Chloroplastic lipocalin (CHL) in Arabidopsis thaliana [Q9STS7]

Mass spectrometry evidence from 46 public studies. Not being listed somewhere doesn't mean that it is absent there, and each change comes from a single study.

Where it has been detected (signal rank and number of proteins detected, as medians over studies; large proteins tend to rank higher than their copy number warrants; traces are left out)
rosette [no. 1100 of 4600 (2 studies, 950 to 1200)]
leaf [no. 970 of 2700 (12 studies, middle half 860 to 1200)]
seedling [no. 1500 of 4500 (12 studies, middle half 1400 to 2100)]
leaf epidermis (Arabidopsis thaliana with Fusarium graminearum) [no. 1500 of 3600 (1 study)]
shoot [no. 1700 of 4400 (5 studies, 850 to 2800)]
whole plant [no. 1800 of 4600 (5 studies, 1600 to 3900)]
seedling (Arabidopsis thaliana with Actinacidiphila bryophytorum) [no. 1300 of 2400 (1 study)]
seedling (Arabidopsis thaliana with Actinacidiphila cocklensis) [no. 1400 of 2400 (1 study)]
leaf epidermis [no. 1900 of 3700 (1 study)]
seed [no. 3800 of 7800 (1 study)]

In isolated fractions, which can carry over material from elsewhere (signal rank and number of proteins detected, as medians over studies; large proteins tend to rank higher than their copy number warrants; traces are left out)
leaf, thylakoid BN-PAGE band 1 [no. 100 of 460 (1 study)]
shoot, thylakoids [no. 260 of 2600 (1 study)]
leaf, thylakoid BN-PAGE band 3 [no. 110 of 380 (1 study)]
leaf, chloroplasts [no. 310 of 1400 (1 study)]
leaf, thylakoid membranes [no. 280 of 1100 (3 studies, 220 to 350)]
chloroplasts [no. 700 of 3700 (1 study)]

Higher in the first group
cold (5 °C, 7 days) in the dark vs 20 °C at standard light, both with dexamethasone, in leaves of hydroponically grown Arabidopsis thaliana plants carrying dexamethasone-inducible HvCKX2 (DEX:CKX): 2.2x
24 h white light vs 0 h (etiolated), in whole seedlings of Arabidopsis thaliana Col-0 grown 3 days in the dark: 2.5x (n=3)
48 h white light vs 0 h (etiolated), in whole seedlings of Arabidopsis thaliana Col-0 grown 3 days in the dark: 3.9x (n=3)
72 h white light vs 0 h (etiolated), in whole seedlings of Arabidopsis thaliana Col-0 grown 3 days in the dark: 7.1x (n=3)
96 h white light vs 0 h (etiolated), in whole seedlings of Arabidopsis thaliana Col-0 grown 3 days in the dark: 6.6x (n=3)
light-grown vs dark-grown, in Arabidopsis thaliana cell suspension cultures: 5.8x (n=4)
carbon starvation vs control with carbon, in Arabidopsis thaliana Col-0 plants: 1.8x (n=4)
nitrogen starvation vs control with nitrogen, in atg7 knockout, in Arabidopsis thaliana plants: 1.8x (n=4)

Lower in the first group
iron deficiency vs control, in rosette leaves of hydroponically grown Arabidopsis thaliana Col-0 plants: 1.6x (n=4)
simultaneous copper and iron deficiency vs control, in rosette leaves of hydroponically grown Arabidopsis thaliana Col-0 plants: 1.6x (n=4)
gun1-101 clpc1 double mutant (20 days) vs wild type (11 days), in seedlings of Arabidopsis thaliana Col-0: 1.7x (n=3)
proUBQ10::sfGFP-MfnG (OMY-producing) vs wild type, in shoots of 14-day-old Arabidopsis thaliana seedlings grown on MS Gelzan plates: 1.7x (n=3)